== Staphylococcus aureus Fe-S cluster assembly protein SufD (SAOUHSC_00848) [Q2FZY6] ==

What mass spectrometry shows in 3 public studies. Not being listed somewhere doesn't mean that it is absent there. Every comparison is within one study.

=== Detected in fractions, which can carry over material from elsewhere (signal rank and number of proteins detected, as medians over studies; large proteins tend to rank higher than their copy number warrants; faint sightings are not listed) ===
cultured cells, culture medium [rank 240 of 800 (1 study)]

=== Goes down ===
A549 cell infection environment vs TSB medium [ciprofloxacin-resistant Staphylococcus aureus (strain NCTC 8325 background)]: 2× (n=3)
A549 cell infection environment vs TSB medium [ciprofloxacin-sensitive Staphylococcus aureus (strain NCTC 8325 background)]: 2× (n=3)
monensin-resistant mutant 4 vs susceptible parent strain [Staphylococcus aureus USA300 JE2 strains grown in Mueller-Hinton broth]: 1.4× (n=2)